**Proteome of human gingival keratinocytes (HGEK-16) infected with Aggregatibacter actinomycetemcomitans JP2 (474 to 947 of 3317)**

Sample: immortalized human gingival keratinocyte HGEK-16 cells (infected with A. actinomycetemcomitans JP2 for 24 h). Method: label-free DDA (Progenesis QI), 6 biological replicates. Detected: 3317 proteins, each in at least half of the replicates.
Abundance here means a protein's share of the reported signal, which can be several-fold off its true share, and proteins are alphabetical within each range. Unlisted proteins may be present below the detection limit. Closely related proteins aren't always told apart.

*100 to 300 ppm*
Alanine--tRNA ligase, cytoplasmic (AARS1); 3-ketoacyl-CoA thiolase, mitochondrial (ACAA2); Acetyl-CoA acetyltransferase, mitochondrial (ACAT1/CCDC87); Acetyl-CoA acetyltransferase, cytosolic (ACAT2); Aconitate hydratase, mitochondrial (ACO2); Cytosolic acyl coenzyme A thioester hydrolase (ACOT7); Low molecular weight phosphotyrosine protein phosphatase (ACP1); Fatty acid CoA ligase Acsl3 (ACSL3); Beta-actin-like protein 2 (ACTBL2); Actin-related protein 3 (ACTR3); Alcohol dehydrogenase class-3 (ADH5); Adipogenesis regulatory factor (ADIRF); DNA-binding protein (ADJ80_08530) from Aggregatibacter actinomycetemcomitans; Activator of 90 kDa heat shock protein ATPase homolog 1 (AHSA1); Apoptosis-inducing factor 1, mitochondrial (AIFM1); Aminoacyl tRNA synthase complex-interacting multifunctional protein 1 (AIMP1); Adenylate kinase isoenzyme 1 (AK1); Adenylate kinase 2, mitochondrial (AK2); Aldo-keto reductase family 1 member A1 (AKR1A1); Aldo-keto reductase family 1 member C3 (AKR1C3); CD166 antigen (ALCAM).
Alpha-aminoadipic semialdehyde dehydrogenase (ALDH7A1); THO complex subunit 4 (ALYREF); Acidic leucine-rich nuclear phosphoprotein 32 family member B (ANP32B); Acidic leucine-rich nuclear phosphoprotein 32 family member E (ANP32E); Annexin A11 (ANXA11); Annexin A4 (ANXA4); Annexin A6 (ANXA6); Annexin A7 (ANXA7); Annexin A8-like protein 1 (ANXA8L1); AP-1 complex subunit beta-1 (AP1B1); Apoptosis inhibitor 5 (API5); Adenine phosphoribosyltransferase (APRT); Coatomer subunit delta (ARCN1); ADP-ribosylation factor 4 (ARF4); Rho GTPase-activating protein 1 (ARHGAP1); Actin-related protein 2/3 complex subunit 4 (ARPC4); Actin-related protein 2/3 complex subunit 5-like protein (ARPC5L); ASNA1; Bifunctional purine biosynthesis protein ATIC (ATIC); Sodium/potassium-transporting ATPase subunit beta-1 (ATP1B1); ATP synthase F(1) complex subunit gamma, mitochondrial (ATP5F1C).
Up-regulated during skeletal muscle growth protein 5 (ATP5MD); ATP synthase F(0) complex subunit g, mitochondrial (ATP5MG); ATP synthase peripheral stalk subunit b, mitochondrial (ATP5PB); ATP synthase peripheral stalk subunit OSCP, mitochondrial (ATP5PO); V-type proton ATPase catalytic subunit A (ATP6V1A); V-type proton ATPase subunit B, brain isoform (ATP6V1B2); BRCA2 and CDKN1A-interacting protein (BCCIP); Bcl-2-like protein 13 (BCL2L13); Flavin reductase (NADPH) (BLVRB); BolA-like protein 2 (BOLA2); Transcription factor BTF3 (BTF3); Mitotic checkpoint protein BUB3 (BUB3); Basic leucine zipper and W2 domain-containing protein 1 (BZW1); Cullin-associated NEDD8-dissociated protein 1 (CAND1); Calpain-1 catalytic subunit (CAPN1); Calpain-2 catalytic subunit (CAPN2); Caprin-1 (CAPRIN1); Chromobox protein homolog 5 (CBX5); Coiled-coil domain-containing protein 58 (CCDC58); CD63 antigen (CD63); CD81 antigen (CD81).
Cyclin-dependent kinase 1 (CDK1); Protein CDV3 homolog (CDV3); UMP-CMP kinase (CMPK1); Collagen alpha-1(XVII) chain (COL17A1); Procollagen galactosyltransferase 1 (COLGALT1); Coatomer subunit alpha (COPA); Coatomer subunit beta (COPB1); Coatomer subunit beta' (COPB2); COP9 signalosome complex subunit 8 (COPS8); Coronin-1B (CORO1B); Coronin-1C (CORO1C); Cytochrome c oxidase subunit 4 isoform 1, mitochondrial (COX4I1); Cytochrome c oxidase subunit 5B, mitochondrial (COX5B); Copine-1 (CPNE1); Cold shock domain-containing protein E1 (CSDE1); Casein kinase II subunit alpha (CSNK2A1); Cysteine and glycine-rich protein 1 (CSRP1); Cleavage stimulation factor subunit 2 (CSTF2); Catenin beta-1 (CTNNB1); Catenin delta-1 (CTNND1); Dipeptidyl peptidase 1 (CTSC).
NADH-cytochrome b5 reductase 1 (CYB5R1); NADH-cytochrome b5 reductase 3 (CYB5R3); Cytochrome c1, heme protein, mitochondrial (CYC1); Dolichyl-diphosphooligosaccharide--protein glycosyltransferase subunit DAD1 (DAD1); Aspartate--tRNA ligase, cytoplasmic (DARS1); Drebrin (DBN1); cDNA FLJ59450, highly similar to Drebrin-like protein (DBNL); Dermcidin (DCD); Dolichyl-diphosphooligosaccharide--protein glycosyltransferase 48 kDa subunit (DDOST); D-dopachrome decarboxylase (DDT); ATP-dependent RNA helicase DDX1 (DDX1); Probable ATP-dependent RNA helicase DDX17 (DDX17); Nucleolar RNA helicase 2 (DDX21); Probable ATP-dependent RNA helicase DDX6 (DDX6); DNA fragmentation factor subunit alpha (DFFA); 7-dehydrocholesterol reductase (DHCR7); ATP-dependent RNA helicase DHX15 (DHX15); Dihydrolipoyl dehydrogenase, mitochondrial (DLD); Dihydrolipoyllysine-residue succinyltransferase component of 2-oxoglutarate dehydrogenase complex, mitochondrial (DLST); DnaJ homolog subfamily A member 1 (DNAJA1); DnaJ homolog subfamily A member 2 (DNAJA2).
DnaJ homolog subfamily B member 1 (DNAJB1); DnaJ homolog subfamily C member 9 (DNAJC9); Chaperone protein DnaK (dnaK) from Aggregatibacter actinomycetemcomitans; Dipeptidyl peptidase 3 (DPP3); Dihydropyrimidinase-related protein 2 (DPYSL2); Cytoplasmic dynein 1 heavy chain 1 (DYNC1H1); Cytoplasmic dynein 1 intermediate chain 2 (DYNC1I2); Dynein light chain roadblock-type 1 (DYNLRB1); 3-beta-hydroxysteroid-Delta(8),Delta(7)-isomerase (EBP); Enoyl-CoA delta isomerase 1, mitochondrial (ECI1); Enoyl-CoA delta isomerase 2 (ECI2); Epidermal growth factor receptor (EGFR); EH domain-containing protein 1 (EHD1); EH domain-containing protein 4 (EHD4); Eukaryotic translation initiation factor 1A, X-chromosomal (EIF1AX/EIF1AY); Eukaryotic translation initiation factor 2 subunit 2 (EIF2S2); Eukaryotic translation initiation factor 3 subunit A (EIF3A); Eukaryotic translation initiation factor 3 subunit B (EIF3B); Eukaryotic translation initiation factor 3 subunit C (EIF3C); Eukaryotic translation initiation factor 3 subunit D (EIF3D); Eukaryotic translation initiation factor 3 subunit E (EIF3E).
Eukaryotic translation initiation factor 3 subunit F (EIF3F); Eukaryotic translation initiation factor 3 subunit G (EIF3G); Eukaryotic translation initiation factor 3 subunit I (EIF3I); Eukaryotic translation initiation factor 3 subunit K (EIF3K); Eukaryotic translation initiation factor 3 subunit L (EIF3L); Eukaryotic initiation factor 4A-III (EIF4A3); Eukaryotic translation initiation factor 4E (EIF4E); Eukaryotic translation initiation factor 4 gamma 2 (EIF4G2); Eukaryotic translation initiation factor 4 gamma 3 (EIF4G3); Eukaryotic translation initiation factor 5B (EIF5B); ELAV-like protein 1 (ELAVL1); Elongin-C (ELOC); Emerin (EMD); Ephrin type-A receptor 2 (EPHA2); Bifunctional glutamate/proline--tRNA ligase (EPRS1); Endoplasmic reticulum resident protein 44 (ERP44); Extended synaptotagmin-1 (ESYT1); Eukaryotic peptide chain release factor subunit 1 (ETF1); Electron transfer flavoprotein subunit beta (ETFB); RNA-binding protein EWS (EWSR1); DUF3456 domain-containing protein (F8W031).
Phenylalanine--tRNA ligase beta subunit (FARSB); Squalene synthase (FDFT1); Flap endonuclease 1 (FEN1); Fumarate hydratase, mitochondrial (FH); Peptidyl-prolyl cis-trans isomerase FKBP2 (FKBP2); Peptidyl-prolyl cis-trans isomerase FKBP3 (FKBP3); Peptidyl-prolyl cis-trans isomerase FKBP5 (FKBP5); Far upstream element-binding protein 3 (FUBP3); Ras GTPase-activating protein-binding protein 2 (G3BP2); Glucose-6-phosphate 1-dehydrogenase (G6PD); Polypeptide N-acetylgalactosaminyltransferase 2 (GALNT2); Neutral alpha-glucosidase AB (GANAB); Glycine--tRNA ligase (GARS1); Gamma-glutamylcyclotransferase (GGCT); Glyoxalase domain-containing protein 4 (GLOD4); Glutamate dehydrogenase 1, mitochondrial (GLUD1); Guanine nucleotide-binding protein G(I)/G(S)/G(T) subunit beta-2 (GNB2); Guanine nucleotide-binding protein G(I)/G(S)/G(O) subunit gamma-12 (GNG12); Aspartate aminotransferase, cytoplasmic (GOT1); Glycerol-3-phosphate dehydrogenase, mitochondrial (GPD2); GrpE protein homolog 1, mitochondrial (GRPEL1).
Eukaryotic peptide chain release factor GTP-binding subunit ERF3A (GSPT1); Histone H1.0 (H1-0); Hydroxyacyl-coenzyme A dehydrogenase, mitochondrial (HADH); Histidine--tRNA ligase, cytoplasmic (HARS1); Beta-hexosaminidase subunit beta (HEXB); Hexokinase-1 (HK1); Signal peptide peptidase (HM13); High mobility group protein B2 (HMGB2); High mobility group protein B3 (HMGB3); Hydroxymethylglutaryl-CoA synthase, cytoplasmic (HMGCS1); Non-histone chromosomal protein HMG-14 (HMGN1); Heterogeneous nuclear ribonucleoprotein A0 (HNRNPA0); Heterogeneous nuclear ribonucleoprotein A1-like 3 (HNRNPA1L3); Heterogeneous nuclear ribonucleoprotein U-like protein 2 (HNRNPUL2); 3-hydroxyacyl-CoA dehydrogenase type-2 (HSD17B10); Very-long-chain 3-oxoacyl-CoA reductase (HSD17B12); Peroxisomal multifunctional enzyme type 2 (HSD17B4); Isoleucine--tRNA ligase, cytoplasmic (IARS1); Isocitrate dehydrogenase [NADP] cytoplasmic (IDH1); Isocitrate dehydrogenase [NADP], mitochondrial (IDH2); Isopentenyl-diphosphate Delta-isomerase 1 (IDI1).
Gamma-interferon-inducible protein 16 (IFI16); Insulin-like growth factor 2 mRNA-binding protein 2 (IGF2BP2); Insulin-like growth factor 2 mRNA-binding protein 3 (IGF2BP3); Interleukin-1 receptor antagonist protein (IL1RN); Inosine-5'-monophosphate dehydrogenase 2 (IMPDH2); Immortalization up-regulated protein (IMUP); Importin-5 (IPO5); Importin-7 (IPO7); Ubiquitin-like protein ISG15 (ISG15); Integrin alpha-3 (ITGA3); Integrin alpha-5 (ITGA5); Lysine--tRNA ligase (KARS1); Kinesin-1 heavy chain (KIF5B); Kinesin light chain 3 (KLC3); Keratin, type II cytoskeletal 3 (KRT3); Ladinin-1 (LAD1); Laminin subunit alpha-3 (LAMA3); Lysosome-associated membrane glycoprotein 2 (LAMP2); Ragulator complex protein LAMTOR1 (LAMTOR1); Ragulator complex protein LAMTOR5 (LAMTOR5); Cytosol aminopeptidase (LAP3).
Leucine--tRNA ligase, cytoplasmic (LARS1); Low-density lipoprotein receptor (LDLR); Galectin-7 (LGALS7); Protein ERGIC-53 (LMAN1); Vesicular integral-membrane protein VIP36 (LMAN2); Lamin-B2 (LMNB2); Lon protease homolog, mitochondrial (LONP1); Leucine-rich PPR motif-containing protein, mitochondrial (LRPPRC); Leucine-rich repeat flightless-interacting protein 1 (LRRFIP1); Leukotriene A-4 hydrolase (LTA4H); Microtubule-associated protein (MAP4); Mitogen-activated protein kinase 1 (MAPK1); MARCKS-related protein (MARCKSL1); Methionine--tRNA ligase, cytoplasmic (MARS1); Multiple coagulation factor deficiency protein 2 (MCFD2); DNA replication licensing factor MCM3 (MCM3); DNA replication licensing factor MCM5 (MCM5); Cytochrome c oxidase subunit 2 (MT-CO2); S-methyl-5'-thioadenosine phosphorylase (MTAP); Major vault protein (MVP); Interferon-induced GTP-binding protein Mx1 (MX1/CNTRL).
c-Myc-binding protein (MYCBP); Unconventional myosin-Ic (MYO1C); Myoferlin (MYOF); Nicotinamide phosphoribosyltransferase (NAMPT); N-acetylneuraminate-9-phosphate synthase (NANS); Alpha-soluble NSF attachment protein (NAPA); Asparagine--tRNA ligase, cytoplasmic (NARS1); Nuclear autoantigenic sperm protein (NASP); NAD(P)H-hydrate epimerase (NAXE); Cytochrome c oxidase subunit NDUFA4 (NDUFA4); NEDD8-MDP1 readthrough (NEDD8-MDP1); Omega-amidase NIT2 (NIT2); Glycylpeptide N-tetradecanoyltransferase 1 (NMT1); BOS complex subunit NOMO1 (NOMO1/NOMO2/NOMO3); Non-POU domain-containing octamer-binding protein (NONO); Nucleolar protein 58 (NOP58); NPC intracellular cholesterol transporter 2 (NPC2); Nucleoplasmin-3 (NPM3); RNA cytosine C(5)-methyltransferase NSUN2 (NSUN2); Nucleobindin-1 (NUCB1); Nucleobindin-2 (NUCB2).
Nuclear migration protein nudC (NUDC); Nuclear pore glycoprotein p62 (NUP62); Ornithine aminotransferase, mitochondrial (OAT); 2-oxoglutarate dehydrogenase complex component E1 (OGDH/OGDHL); Obg-like ATPase 1 (OLA1); Olfactory receptor 1M1 (OR1M1); Polyadenylate-binding protein 4 (PABPC4); Polyadenylate-binding protein 2 (PABPN1); Platelet-activating factor acetylhydrolase IB subunit beta (PAFAH1B1); Platelet-activating factor acetylhydrolase IB subunit alpha2 (PAFAH1B2); Poly [ADP-ribose] polymerase 1 (PARP1); Protein PBDC1 (PBDC1); 28 kDa heat- and acid-stable phosphoprotein (PDAP1); Programmed cell death protein 5 (PDCD5); Programmed cell death 6-interacting protein (PDCD6IP); Pyruvate dehydrogenase E1 component subunit beta, mitochondrial (PDHB); PDZ and LIM domain protein 5 (PDLIM5); Pyridoxal kinase (PDXK); Astrocytic phosphoprotein PEA-15 (PEA15); Peflin (PEF1); Prefoldin subunit 1 (PFDN1).
Prefoldin subunit 4 (PFDN4); Prefoldin subunit 5 (PFDN5); ATP-dependent 6-phosphofructokinase, platelet type (PFKP); Membrane-associated progesterone receptor component 2 (PGRMC2); Phosphatidylinositol transfer protein beta isoform (PITPNB); Plakophilin-3 (PKP3); Purine nucleoside phosphorylase (PNP); Protein phosphatase 1G (PPM1G); Serine/threonine-protein phosphatase 2A catalytic subunit beta isoform (PPP2CB); Serine/threonine-protein phosphatase 2A 55 kDa regulatory subunit B alpha isoform (PPP2R2A); Calcineurin subunit B type 1 (PPP3R1/PPP3R2); Peroxiredoxin-2 (PRDX2); Peroxiredoxin-4 (PRDX4); DNA-dependent protein kinase catalytic subunit (PRKDC); Protein arginine N-methyltransferase 1 (PRMT1/PRMT8); Pre-mRNA-processing factor 19 (PRPF19); Phosphoserine aminotransferase (PSAT1); Proteasome subunit alpha type-3 (PSMA3); Proteasome subunit beta type-2 (PSMB2); Proteasome subunit beta type-4 (PSMB4); Proteasome subunit beta type-5 (PSMB5).
Proteasome subunit beta type-6 (PSMB6); 26S proteasome regulatory subunit 7 (PSMC2); 26S proteasome regulatory subunit 6B (PSMC4); 26S proteasome regulatory subunit 8 (PSMC5); 26S proteasome regulatory subunit 10B (PSMC6); 26S proteasome non-ATPase regulatory subunit 1 (PSMD1); 26S proteasome non-ATPase regulatory subunit 12 (PSMD12); 26S proteasome non-ATPase regulatory subunit 3 (PSMD3); 26S proteasome non-ATPase regulatory subunit 4 (PSMD4); 26S proteasome non-ATPase regulatory subunit 6 (PSMD6); Proteasome activator complex subunit 2 (PSME2); Proteasome activator complex subunit 3 (PSME3); Paraspeckle component 1 (PSPC1); Prostaglandin E synthase (PTGES); Putative peptidyl-tRNA hydrolase PTRHD1 (PTRHD1); Poly(U)-binding-splicing factor PUF60 (PUF60); Paxillin (PXN); Glycogen phosphorylase, brain form (PYGB); Glycogen phosphorylase, liver form (PYGL); Ras-related protein Rab-11B (RAB11B); Ras-related protein Rab-14 (RAB14).
Ras-related protein Rab-18 (RAB18); Ras-related protein Rab-1B (RAB1B); Ras-related protein Rab-5C (RAB5C); Ras-related C3 botulinum toxin substrate 1 (RAC1); mRNA export factor RAE1 (RAE1); Rap1 GTPase-GDP dissociation stimulator 1 (RAP1GDS1); Arginine--tRNA ligase, cytoplasmic (RARS1); RNA-binding protein 4 (RBM4); RNA-binding protein 8A (RBM8A); RNA-binding motif protein, X chromosome (RBMX); Regulator of chromosome condensation (RCC1); Radixin (RDX); Regulator of G-protein signaling 10 (RGS10); Transforming protein RhoA (RHOA); Rho-related GTP-binding protein RhoC (RHOC); Replication protein A 32 kDa subunit (RPA2); Replication protein A 14 kDa subunit (RPA3); Large ribosomal subunit protein uL16 (RPL10/RPL10L); Large ribosomal subunit protein eL20 (RPL18A); Large ribosomal subunit protein eL21 (RPL21); Large ribosomal subunit protein eL24 (RPL24).
Large ribosomal subunit protein uL24 (RPL26); Large ribosomal subunit protein eL28 (RPL28); 60S ribosomal protein L30 (RPL30); Large ribosomal subunit protein uL2 (RPL8); 50S ribosomal protein L18 (rplR) from Aggregatibacter actinomycetemcomitans; Dolichyl-diphosphooligosaccharide--protein glycosyltransferase subunit 2 (RPN2); Regulation of nuclear pre-mRNA domain-containing protein 1B (RPRD1B); Small ribosomal subunit protein uS15 (RPS13); Small ribosomal subunit protein uS8 (RPS15A); Small ribosomal subunit protein uS9 (RPS16); Small ribosomal subunit protein uS7 (RPS5); 30S ribosomal protein S3 (rpsC) from Aggregatibacter actinomycetemcomitans; 30S ribosomal protein S17 (rpsQ) from Aggregatibacter actinomycetemcomitans; Ribosome-binding protein 1 (RRBP1/RGS22); RNA-splicing ligase RtcB homolog (RTCB); Reticulon-3 (RTN3); RNA transcription, translation and transport factor protein (RTRAF); RuvB-like 1 (RUVBL1); RuvB-like 2 (RUVBL2); Protein S100-A13 (S100A13); SUMO-activating enzyme subunit 1 (SAE1).
Serine--tRNA ligase, cytoplasmic (SARS1); Lysosome membrane protein 2 (SCARB2); Membrane protein (SCC1398_0206865) from Aggregatibacter actinomycetemcomitans; Acyl-CoA desaturase (SCD); Non-specific lipid-transfer protein (SCP2); Secernin-1 (SCRN1); Succinate dehydrogenase [ubiquinone] flavoprotein subunit, mitochondrial (SDHA); Protein SEC13 homolog (SEC13); Protein transport protein Sec61 subunit beta (SEC61B); Septin-7 (SEPTIN7); Septin-9 (SEPTIN9); Plasminogen activator inhibitor 1 RNA-binding protein (SERBP1); Leukocyte elastase inhibitor (SERPINB1); Splicing factor 3A subunit 1 (SF3A1); Splicing factor 3A subunit 3 (SF3A3); Splicing factor 3B subunit 1 (SF3B1); Splicing factor 3B subunit 3 (SF3B3); Sideroflexin-1 (SFXN1); Small glutamine-rich tetratricopeptide repeat-containing protein alpha (SGTA); Endophilin-A2 (SH3GL1); Serine hydroxymethyltransferase, mitochondrial (SHMT2).
Neutral amino acid transporter B(0) (SLC1A5); Tricarboxylate transport protein, mitochondrial (SLC25A1); Mitochondrial adenyl nucleotide antiporter SLC25A24 (SLC25A24); Sodium-coupled neutral amino acid symporter 2 (SLC38A2); Synaptosomal-associated protein 23 (SNAP23); Staphylococcal nuclease domain-containing protein 1 (SND1/UBR4); U2 small nuclear ribonucleoprotein A' (SNRPA1); U1 small nuclear ribonucleoprotein C (SNRPC); Small nuclear ribonucleoprotein Sm D2 (SNRPD2); Small nuclear ribonucleoprotein Sm D3 (SNRPD3); NHP2-like protein 1 (SNU13); Sorting nexin-29 (SNX29); Sorbitol dehydrogenase (SORD); Signal peptidase complex subunit 1 (SPCS1); Spectrin beta chain, non-erythrocytic 1 (SPTBN1/SPTB); Serine palmitoyltransferase 1 (SPTLC1); Sulfide:quinone oxidoreductase, mitochondrial (SQOR); Sequestosome-1 (SQSTM1); Sorcin (SRI); Signal recognition particle 14 kDa protein (SRP14); Signal recognition particle subunit SRP72 (SRP72).
Signal recognition particle 9 kDa protein (SRP9); Serine/arginine-rich splicing factor 11 (SRSF11); Serine/arginine-rich splicing factor 3 (SRSF3); Serine/arginine-rich splicing factor 4 (SRSF4); Serine/arginine-rich splicing factor 6 (SRSF6); Serine/arginine-rich splicing factor 9 (SRSF9); Lupus La protein (SSB); Single-stranded DNA-binding protein, mitochondrial (SSBP1); Signal transducing adapter molecule 1 (STAM); Signal transducer and activator of transcription 1-alpha/beta (STAT1); Stomatin (STOM); Dolichyl-diphosphooligosaccharide--protein glycosyltransferase subunit STT3A (STT3A); Syntaxin-7 (STX7); Succinate--CoA ligase [ADP-forming] subunit beta, mitochondrial (SUCLA2); Protein SGT1 homolog (SUGT1); FACT complex subunit SPT16 (SUPT16H); Tumor-associated calcium signal transducer 2 (TACSTD2); TAR DNA-binding protein 43 (TARDBP); Threonine--tRNA ligase 1, cytoplasmic (TARS1); Tax1-binding protein 3 (TAX1BP3); Tubulin-specific chaperone A (TBCA).
Very-long-chain enoyl-CoA reductase (TECR); Transferrin receptor protein 1 (TFRC); Transforming growth factor-beta-induced protein ig-h3 (TGFBI); Thyroid hormone receptor-associated protein 3 (THRAP3); Mitochondrial import inner membrane translocase subunit Tim9 (TIMM9); Talin-1 (TLN1); Calcium load-activated calcium channel (TMCO1); Transmembrane emp24 domain-containing protein 10 (TMED10); Transmembrane emp24 domain-containing protein 2 (TMED2); Tropomodulin-3 (TMOD3); Lamina-associated polypeptide 2, isoforms beta/gamma (TMPO); 182 kDa tankyrase-1-binding protein (TNKS1BP1); Transportin-1 (TNPO1); Target of Myb1 membrane trafficking protein (TOM1); DNA topoisomerase 1 (TOP1); Tropomyosin 1 (Alpha), isoform CRA_m (TPM1); Tropomyosin alpha-4 chain (TPM4); Heat shock protein 75 kDa, mitochondrial (TRAP1); Tripartite motif-containing protein 29 (TRIM29); Translin (TSN); Tubulin--tyrosine ligase-like protein 12 (TTLL12).
Tubulin beta-2A chain (TUBB2A); Elongation factor Tu (tuf) from Aggregatibacter actinomycetemcomitans; Thioredoxin-like protein 1 (TXNL1); Splicing factor U2AF 35 kDa subunit (U2AF1); Ubiquitin-associated protein 2-like (UBAP2L); Ubiquitin-conjugating enzyme E2 D2 (UBE2D2/UBE2D1); SUMO-conjugating enzyme UBC9 (UBE2I); Ubiquitin-conjugating enzyme E2 variant 2 (UBE2V2); Ubiquilin-1 (UBQLN1); UBX domain-containing protein 1 (UBXN1); Ubiquitin carboxyl-terminal hydrolase isozyme L1 (UCHL1); Ubiquitin carboxyl-terminal hydrolase isozyme L5 (UCHL5); Ubiquitin-fold modifier 1 (UFM1); UDP-glucose 6-dehydrogenase (UGDH); UDP-glucose:glycoprotein glucosyltransferase 1 (UGGT1); UTP--glucose-1-phosphate uridylyltransferase (UGP2); Cytochrome b-c1 complex subunit 7 (UQCRB); Cytochrome b-c1 complex subunit 2, mitochondrial (UQCRC2); Cytochrome b-c1 complex subunit Rieske, mitochondrial (UQCRFS1); Ubiquitin carboxyl-terminal hydrolase 14 (USP14); Ubiquitin carboxyl-terminal hydrolase 5 (USP5).
Vesicle-associated membrane protein 3 (VAMP3/VAMP2); Vesicle-associated membrane protein 8 (VAMP8); Valine--tRNA ligase (VARS1); Prefoldin subunit 3 (VBP1); Vimentin (VIM/NEFM); Vacuolar protein sorting-associated protein 26A (VPS26A); Vacuolar protein sorting-associated protein 35 (VPS35); Vacuolar protein sorting-associated protein 4B (VPS4B); Vacuolar protein sorting-associated protein VTA1 homolog (VTA1); Tryptophan--tRNA ligase, cytoplasmic (WARS1); Exportin-1 (XPO1); Tyrosine--tRNA ligase, cytoplasmic (YARS1).